## Felis catus CAF17 C-terminal domain-containing protein (IBA57)

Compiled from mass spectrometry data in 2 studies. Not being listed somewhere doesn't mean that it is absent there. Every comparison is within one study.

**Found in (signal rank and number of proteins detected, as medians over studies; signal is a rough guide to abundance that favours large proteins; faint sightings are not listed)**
oocytes [rank 830 of 3200 (1 study)]
renal cortex [rank 830 of 2600 (1 study)]
renal medulla [rank 1300 of 2400 (1 study)]